== chSAP18 Histone deacetylase complex subunit SAP18 in Gallus gallus [Q90ZH5] ==

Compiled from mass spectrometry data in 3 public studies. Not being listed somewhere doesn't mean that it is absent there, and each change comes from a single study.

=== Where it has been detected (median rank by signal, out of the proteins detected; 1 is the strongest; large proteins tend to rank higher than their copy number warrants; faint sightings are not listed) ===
embryonic fibroblasts | rank 1300 of 2300 (1 study)
DT40 cells | rank 3200 of 6100 (1 study)

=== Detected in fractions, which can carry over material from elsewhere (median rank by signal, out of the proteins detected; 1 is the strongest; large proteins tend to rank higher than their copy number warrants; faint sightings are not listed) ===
cultured cells, chromosome scaffold | rank 85 of 300 (1 study)